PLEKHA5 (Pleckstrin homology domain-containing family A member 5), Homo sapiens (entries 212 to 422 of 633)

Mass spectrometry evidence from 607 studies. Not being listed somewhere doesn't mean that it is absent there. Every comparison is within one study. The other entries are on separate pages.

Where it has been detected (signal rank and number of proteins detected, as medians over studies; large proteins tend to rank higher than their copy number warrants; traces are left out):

- white matter | #2600 of 5200 (2 studies, 2300 to 3000)
- fibroblasts | #3200 of 7500 (2 studies, 2500 to 3800)
- SH-SY5Y cells | #3400 of 8400 (5 studies, 1800 to 5400)
- colon goblet cells | #3000 of 6800 (1 study)
- NB1 cells | #3400 of 8300 (2 studies, 2000 to 4800)
- Caki-1 cells | #2100 of 3400 (1 study)
- dermal fibroblasts | #2800 of 5700 (8 studies, middle half 2400 to 3300)
- Flp-In T-REx 293 cells | #3400 of 8300 (1 study)
- right atrial appendage | #2300 of 3900 (1 study)
- SK-OV-3 cells | #2300 of 3900 (1 study)
- A549-ACE2 cells | #3000 of 6300 (1 study)
- pancreatic cancer cell lines | #2200 of 3500 (1 study)
- A375 cells | #3000 of 6200 (9 studies, middle half 2800 to 3300)
- skeletal muscle fibers | #2200 of 3200 (1 study)
- entorhinal cortex | #2600 of 4800 (1 study)
- pancreatic stroma | #2800 of 5300 (1 study)
- T47D cells | #2900 of 5800 (2 studies, 2700 to 3100)
- AGS cells | #3100 of 6400 (2 studies, 2700 to 3400)
- colorectal adenoma | #2800 of 5200 (2 studies, 2600 to 3000)
- BLM cells | #3400 of 7700 (1 study)
- pancreatic cancer cells | #2700 of 5100 (2 studies, 2500 to 2900)
- cancer cell lines | #3200 of 6900 (2 studies)
- cholangiocytes | #3400 of 7500 (1 study)
- liver | #3000 of 6100 (3 studies, 1900 to 3000)
- ovarian carcinoma | #2600 of 4400 (1 study)
- colon organoids | #3400 of 7500 (1 study)
- HEK293T cells | #3200 of 6700 (20 studies, middle half 2300 to 3900)
- placenta barrier model | #3300 of 7000 (1 study)
- melanoma | #3400 of 7300 (3 studies, 1800 to 3700)
- myocardium | #3100 of 6000 (1 study)
- perirhinal cortex | #2800 of 4900 (1 study)
- keratinocytes | #2600 of 4400 (2 studies, 2000 to 3200)
- liver spheroids | #3100 of 5900 (1 study)
- A1847 cells | #2700 of 4400 (1 study)
- MCF10A cells | #3400 of 7200 (5 studies, 2000 to 4100)
- SNU-387 cells | #3200 of 6300 (2 studies, 2500 to 3900)
- QBI-293 cells | #3400 of 7000 (1 study)
- ovarian tumor | #3500 of 7300 (3 studies, 2000 to 3700)
- AC16 cells (Homo sapiens with Severe acute respiratory syndrome coronavirus 2) | #2700 of 4400 (1 study)
- SK-N-BE(2) cells | #3300 of 6800 (2 studies, 2000 to 4600)
- aortic valve | #2500 of 3800 (1 study)
- HEK293 cells | #3400 of 7100 (23 studies, middle half 2800 to 4200)
- TIG-3 cells | #3300 of 6700 (1 study)
- HEK293 Flp-In cells | #3700 of 8400 (1 study)
- medulloblastoma | #3600 of 7700 (2 studies, 3100 to 4100)
- SW1463 cells | #3800 of 8600 (1 study)
- HEL cells | #3000 of 5500 (1 study)
- A549-hACE2 cells | #3400 of 6700 (1 study)
- prostate cancer cells | #4000 of 9600 (1 study)
- A549 cells | #3500 of 7200 (17 studies, middle half 2100 to 4100)
- SW480 cells | #3400 of 6900 (7 studies, 2500 to 3900)
- MCF-7 cells | #3600 of 7600 (10 studies, middle half 3000 to 4300)
- temporal cortex | #2900 of 4800 (2 studies, 2400 to 3300)
- synovial fibroblasts | #3200 of 6000 (1 study)
- breast | #3200 of 5900 (1 study)
- NLF cells | #2500 of 3600 (1 study)
- HaCaT cells | #3800 of 8400 (3 studies, 2800 to 4700)
- SW620 cells | #3400 of 6800 (3 studies, 3100 to 4000)
- trophoblast stem cells | #3000 of 5200 (2 studies, 2400 to 3600)
- HFFF-TERT fibroblasts | #3500 of 6900 (2 studies, 3100 to 3800)
- head and neck squamous cell carcinoma tumor | #4000 of 9200 (1 study)
- choroid plexus organoids | #3300 of 6300 (1 study)
- SNU-423 cells | #3400 of 6600 (1 study)
- CA1 region of hippocampus | #3100 of 5300 (1 study)
- A549-hACE2 cells (Homo sapiens with Severe acute respiratory syndrome coronavirus 2) | #3500 of 6700 (1 study)
- SEM cells | #3800 of 8100 (1 study)
- A431 cells | #3800 of 8000 (2 studies, 3100 to 4500)
- lung tumor | #3300 of 5900 (2 studies)
- HT-29 cells | #3900 of 8300 (4 studies, 1200 to 4700)
- A2780 cells | #3300 of 6100 (2 studies, 2700 to 3900)
- NCI-H2030 cells | #3800 of 7900 (1 study)
- iPSC-derived cardiomyocyte differentiation culture | #2800 of 4400 (1 study)
- 22Rv1 cells | #3500 of 6700 (3 studies, 3500 to 3600)
- NCI-H1568 cells | #3600 of 7200 (1 study)
- EGI-1 cells | #3300 of 5800 (1 study)
- HCT116 cells | #3800 of 7600 (8 studies, middle half 3000 to 4300)
- organotypic epidermis | #3500 of 6700 (1 study)
- OECM-1 cells | #3500 of 6700 (1 study)
- KM12 cells | #3200 of 5500 (2 studies, 2400 to 4000)
- neural progenitor cells | #3800 of 7500 (2 studies, 3500 to 4000)
- mammary xenograft tumor (Homo sapiens with Mus musculus) | #3900 of 8100 (1 study)
- HFFF-TERT fibroblasts (Homo sapiens with Vaccinia virus) | #3600 of 6900 (2 studies, 3300 to 4000)
- enteroids | #3500 of 6300 (1 study)
- transplanted colon organoids | #3600 of 6700 (1 study)
- hippocampus | #2800 of 4200 (3 studies, 2700 to 3200)
- hepatocytes | #3200 of 5200 (1 study)
- A375R cells | #3300 of 5600 (1 study)
- cervical squamous cell carcinoma cells | #3500 of 6300 (1 study)
- exocrine pancreas parenchyma | #3400 of 5900 (1 study)
- iPSC-derived midbrain dopaminergic neurons | #3700 of 6800 (2 studies, 3600 to 3800)
- PC-3 cells | #3900 of 7500 (5 studies, 2800 to 4500)
- ES-2 cells | #3100 of 4800 (1 study)
- skin fibroblasts | #3000 of 4500 (3 studies, 1200 to 4400)
- Merkel cell carcinoma xenograft tumor (Homo sapiens with Mus musculus) | #4700 of 11000 (1 study)
- Flp-In 293 cells | #4000 of 7700 (1 study)
- testis | #3400 of 5700 (1 study)
- HFF-1 cells (Homo sapiens with Human betaherpesvirus 5) | #3200 of 5100 (1 study)
- colorectal tumor | #4100 of 8000 (2 studies, 3400 to 4800)
- colon | #3200 of 4800 (3 studies, 2700 to 3800)
- patient-derived tumoroids | #3800 of 6600 (1 study)
- iPSC-derived dopaminergic neurons | #4400 of 8800 (1 study)
- substantia nigra | #3300 of 5000 (2 studies, 3200 to 3500)
- RD cells | #4100 of 7700 (2 studies, 3400 to 4800)
- brain | #3600 of 5700 (2 studies, 3300 to 3800)
- granulosa cells | #3600 of 5700 (1 study)
- Jurkat cells | #4200 of 7700 (3 studies, 3700 to 5500)
- Capan-2 cells | #3400 of 4900 (1 study)
- NIH:OVCAR-3 cells | #3400 of 4900 (1 study)
- BJ-5ta cells | #3900 of 6400 (1 study)
- KURAMOCHI cells | #3400 of 5100 (1 study)
- LNCaP AI cells | #4000 of 6700 (1 study)
- exocrine pancreas | #4000 of 6700 (1 study)
- liver endothelial cells | #4400 of 8400 (1 study)
- BT-474 cells | #4100 of 7300 (2 studies, 3000 to 5300)
- MM.1S cells | #4300 of 7600 (2 studies, 3900 to 4700)
- LNCaP cells | #4000 of 6600 (3 studies, 3000 to 5200)
- CD34+ hematopoietic stem/progenitor cells | #4100 of 7000 (1 study)
- U-87 MG cells | #4400 of 7900 (2 studies, 3900 to 4900)
- SaOS-2 cells | #4200 of 7000 (1 study)
- SUM159PT cells | #3700 of 5600 (3 studies, 3400 to 4700)
- HaCaT cells (Homo sapiens with Human alphaherpesvirus 1) | #3800 of 5800 (1 study)
- Ramos cells | #4200 of 6800 (1 study)
- HepG2 cells | #4600 of 8000 (10 studies, middle half 3700 to 4900)
- T-REx-293 cells | #4800 of 8900 (1 study)
- DKFZ-BT66 cells | #3900 of 5700 (1 study)
- RKO cells | #4400 of 7300 (3 studies, 2100 to 4700)
- HUVEC-CS cells | #4000 of 5900 (1 study)
- intestinal epithelial cell monolayers | #3800 of 5500 (1 study)
- skin organoid epidermis | #4400 of 7100 (1 study)
- A549 cells (Homo sapiens with Simian adenovirus Y25 with Severe acute respiratory syndrome coronavirus 2) | #4200 of 6400 (1 study)
- DLD-1 cells | #4700 of 7800 (4 studies, 1800 to 5200)
- 2-cell embryo | #4100 of 6100 (1 study)
- MCF7 and T47D cells | #4600 of 7400 (1 study)
- GP2d cells | #4200 of 6200 (1 study)
- H460 cells | #4400 of 6500 (1 study)
- lung endothelial cells | #5100 of 8500 (1 study)
- SKOV3-IP1 cells | #4400 of 6300 (1 study)
- retinal pigment epithelium | #4600 of 7100 (1 study)
- dermal microvascular endothelial cells | #4500 of 6700 (2 studies, 4400 to 4600)
- BE(2)-C cells | #4800 of 7400 (1 study)
- intestinal organoid monolayers (Homo sapiens with microbial community) | #4400 of 6300 (1 study)
- kidney endothelial cells | #5200 of 8500 (1 study)
- HMC3 cells | #5100 of 8100 (2 studies, 4900 to 5200)
- pancreatic islets | #4800 of 6900 (1 study)
- OVCAR-3 cells | #5300 of 8700 (2 studies, 4500 to 6100)
- AsPC-1 cells | #4700 of 6700 (1 study)
- HUVEC | #5400 of 8900 (2 studies, 5200 to 5700)
- NALM-6 cells | #5200 of 8100 (1 study)
- BT-20 cells | #5300 of 8100 (1 study)
- MDA-MB-468 cells | #6200 of 11000 (1 study)
- mobilized peripheral blood CD34+ cells | #5400 of 8300 (1 study)
- blood outgrowth endothelial cells | #5500 of 8300 (1 study)
- cardiac endothelial cells | #5600 of 8400 (1 study)
- NCI-H660 cells | #6000 of 9500 (1 study)
- brain endothelial cells | #5700 of 8500 (1 study)
- KCNR cells | #5900 of 8700 (1 study)

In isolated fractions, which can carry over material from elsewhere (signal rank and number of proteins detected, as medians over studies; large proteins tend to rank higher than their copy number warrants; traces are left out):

- HAP1 cells, nucleus | #360 of 2400 (1 study)
- angular gyrus, sarkosyl-insoluble fraction | #650 of 7500 (1 study)
- Huh7 cells, cytoplasm | #720 of 5700 (1 study)
- Huh7 cells, nucleus | #960 of 4200 (1 study)
- H1299 cells, nuclear inclusions | #880 of 3300 (1 study)
- HEK293T cells, extracellular vesicles | #1000 of 4200 (1 study)
- glioblastoma cells, mitochondria-associated membranes | #1400 of 7500 (1 study)
- metastatic melanoma tissue, extracellular vesicles | #1300 of 6000 (1 study)
- A549 cells, early endosomes (Homo sapiens with Influenza A virus) | #1700 of 7400 (1 study)
- engineered vascular tissue, ECM-enriched extract (guanidine) | #1800 of 7800 (1 study)
- LS1034 cells, culture medium | #1700 of 5700 (1 study)

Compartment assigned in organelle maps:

- mitochondrion (UniProt gives cytoplasm) | NCI-H1975 cells, NCI-H2009 cells
- mitochondrial matrix (UniProt gives cytoplasm) | HCC827 cells, NCI-H322 cells

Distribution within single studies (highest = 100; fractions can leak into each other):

- autonomic ganglia cancer cell lines 100, kidney cancer cell lines 80, biliary tract cancer cell lines 73, upper aerodigestive tract cancer cell lines 63, down to haematopoietic and lymphoid cancer cell lines 19
- SUM149PT cells 100, HCC1143 cells 74, MDA-MB-157 cells 72, HCC38 cells 61, down to BT-20 cells 46
- MDA-MB-231 cells 100, HCC1937 cells 66, SUM185PE cells 59, MDA-MB-453 cells 52, down to MDA-MB-468 cells 29
- induced pluripotent stem cells 100, HT-29 cells 69, RKO cells 40
- G-361 cells 100, SK-MEL-3 cells 68, RPMI-7951 cells 46, SK-MEL-1 cells 35, down to A375 cells 29
- CCRF-HSB-2 cells 100, SUP-B15 cells 83, NALM-16 cells 82, CCRF-CEM cells 76, down to COG-LL-394h cells 13
- SU.86.86 cells 100, KYSE-270 cells 56, COR-L24 cells 36, TT cells 25
- 2102Ep cells 100, embryonic stem cells 41
- U2OS cells 100, RPE1 cells 75, HEK293T cells 51, HCT116 cells 40
- PLC/PRF/5 cells 100, HuH-6 cells 80, Hep3B cells 53, Huh7 cells 52, down to HuH-1 cells 10
- LPS141 cells 100, SK-MEL-2 cells 47, K562 cells 41, NCI-H1975 cells 39, down to Jurkat cells 13
- HPAC cells 100, Panc 10.05 cells 76, SW1990 cells 72, AsPC-1 cells 14, down to MIA PaCa-2 cells 2
- GAMG cells 100, U2OS cells 34, HEK293 cells 27, A549 cells 23, down to Jurkat cells 2
- PLC/PRF/5 cells 100, Huh-6 cells 80, Hep3B cells 54, Huh7 cells 52, down to HuH-1 cells 10
- JHOC-5 cells 100, A2780 cells 65, ES-2 cells 52, KURAMOCHI cells 44, down to CaOV3 cells 31

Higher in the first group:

- human A1847 ovarian cancer cells; dBET6-resistant vs parental: 1.7-fold (n=4)
- human neocortex-derived neuroepithelial stem cell cultures; 30 days of differentiation vs undifferentiated stem cells: 3.6-fold (n=3)
- human neocortex-derived neuroepithelial stem cell cultures; 60 days of differentiation vs undifferentiated stem cells: 5.5-fold (n=3)
- human neocortex-derived neuroepithelial stem cell cultures; 90 days of differentiation vs undifferentiated stem cells: 5.2-fold (n=3)
- human neocortex-derived neuroepithelial stem cell cultures; 120 days of differentiation vs undifferentiated stem cells: 2.1-fold (n=2)
- microdissected parenchymal regions of pancreas from pancreatic ductal adenocarcinoma patients; neoplastic parenchyma vs histologically healthy acinar parenchyma: 2.8-fold (n=9)
- human HAP1 cells; NAA30 knockout vs wild type: 12-fold (n=4)
- human HAP1 cells; NAA35 knockout vs wild type: 6.6-fold (n=4)
- extracellular vesicles from human HEK-293T cells; TSPAN2 overexpression vs CD63 overexpression: 1.9-fold (n=3)
- human HT-1080 fibrosarcoma cells; miR-940 overexpression vs control pre-miR transfection: 1.7-fold (n=4)
- NP-40-soluble fraction of human IMR90 lung fibroblasts; replicative senescent vs proliferative: 2.1-fold (n=4)
- human induced pluripotent stem cells 201B7 vs human dermal fibroblasts HDF1388 in culture; iPSC 201B7 vs parental dermal fibroblasts: 2-fold (n=3)
- human NGN3-inducible iPSC-derived neurons (NGN3m line) differentiated in culture; day 5 vs day 0 of doxycycline-induced NGN3 differentiation: 1.5-fold (n=3)
- human NGN3-inducible iPSC-derived neurons (NGN3m line) differentiated in culture; day 5 vs day 3 of doxycycline-induced NGN3 differentiation: 3.7-fold (n=3)
- human Ff-I01 iPSCs differentiated into hepatocyte-like cells in 2D culture; day 13 of differentiation vs day 0 iPSCs: 1.7-fold (n=3)
- human Ff-I01 iPSCs differentiated into hepatocyte-like cells in 2D culture; day 17 of differentiation vs day 0 iPSCs: 3.1-fold (n=2)
- human Ff-I01 iPSCs differentiated into hepatocyte-like cells in 2D culture; day 21 of differentiation vs day 0 iPSCs: 1.9-fold (n=3)
- liver tissue from patients with hepatocellular carcinoma; hepatocellular carcinoma tumor vs adjacent non-tumor tissue: 2.2-fold (n=124)
- human LNCaP prostate cancer cells vs human RWPE-1 benign prostate epithelial cells; LNCaP prostate cancer cells vs benign RWPE-1 cells, both in MEM: 1.7-fold (n=3)
- human MDA-MB-231 breast cancer cells vs human MCF-10A breast epithelial cells; MDA-MB-231 triple-negative breast cancer cells vs non-tumorigenic MCF-10A cells: 12-fold (n=9)
- human MDA-MB-231BR breast cancer cells; Plasmax vs DMEM culture medium: quantified only in Plasmax (n=3)
- human MHH-ES-1 Ewing sarcoma cells with doxycycline-inducible EWSR1-FLI1 shRNA; doxycycline-induced EWSR1-FLI1 knockdown vs untreated: 1.9-fold (n=3)
- human NB1 neuroblastoma cells; ALKAL2 (24 h) vs untreated: 1.4-fold (n=2)
- human NCI-H510 small cell lung cancer cells with doxycycline-inducible ONECUT2; ONECUT2 induction with doxycycline vs uninduced: 1.9-fold (n=4)
- human ReNcell neural stem cells differentiated into neurons; day 3 vs day 0 of neuronal induction, 2D culture: 1.4-fold (n=2)
- human ReNcell neural stem cells differentiated into neurons; day 8 vs day 0 of neuronal induction, 2D culture: 1.8-fold (n=2)
- human ReNcell neural stem cells differentiated into neurons; day 18 vs day 0 of neuronal induction, 2D culture: 1.5-fold (n=2)